**SAUSA300_1520 – tRNA (Adenine-N(1))-methyltransferase, Staphylococcus aureus**

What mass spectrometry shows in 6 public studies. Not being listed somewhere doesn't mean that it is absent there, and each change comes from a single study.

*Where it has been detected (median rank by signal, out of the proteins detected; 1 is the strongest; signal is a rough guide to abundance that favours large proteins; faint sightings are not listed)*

cultured cells: rank 850 of 1300 (6 studies, 680 to 950)

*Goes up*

6 µM L15 (5 h) vs DMSO [Staphylococcus aureus USA300 Lac (JE2) cells]: 1.6-fold (n=4)

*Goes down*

6 h vs 3 h of growth [cells of Staphylococcus aureus USA300 LAC grown in TSB]: 1.6-fold (n=4)
16 h vs 3 h of growth [cells of Staphylococcus aureus USA300 LAC grown in TSB]: 1.8-fold (n=4)
16 h vs 3 h of growth [secreted proteins from Staphylococcus aureus USA300 LAC cultures grown in TSB]: 2.5-fold (n=4)